== Small ribosomal subunit protein bS6 (rpsF), Pseudomonas putida ==

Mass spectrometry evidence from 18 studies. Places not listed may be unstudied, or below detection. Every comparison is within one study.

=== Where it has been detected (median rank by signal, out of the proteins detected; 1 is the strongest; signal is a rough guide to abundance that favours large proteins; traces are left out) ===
cultured cells  rank 110 of 2000 (17 studies, middle half 59 to 140)

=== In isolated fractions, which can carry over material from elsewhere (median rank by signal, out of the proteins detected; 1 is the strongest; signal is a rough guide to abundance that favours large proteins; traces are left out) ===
cultured cells, membranes  rank 320 of 2400 (1 study)

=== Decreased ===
2-aminoethylphosphonate as sole phosphorus source vs low phosphate — membrane-enriched fraction of cultured Pseudomonas putida BIRD-1 ΔaepXVW mutant cells — 2× (n=3)
48 h vs 8 h in deepwell plates — Pseudomonas putida KT2440 engineered strain 2595 — 1.5× (n=3)
CRISPRi PP_0368+PP_0812+PP_0813+PP_0815 vs control strain — Pseudomonas putida KT2440 CRISPRi strains engineered for isoprenol production — 1.5× (n=3)
CRISPRi PP_0368+PP_0812+PP_0815+PP_2136 vs control strain — Pseudomonas putida KT2440 CRISPRi strains engineered for isoprenol production — 1.5× (n=3)
CRISPRi PP_0813+PP_0814+PP_0815 vs control strain — Pseudomonas putida KT2440 CRISPRi strains engineered for isoprenol production — 1.7× (n=3)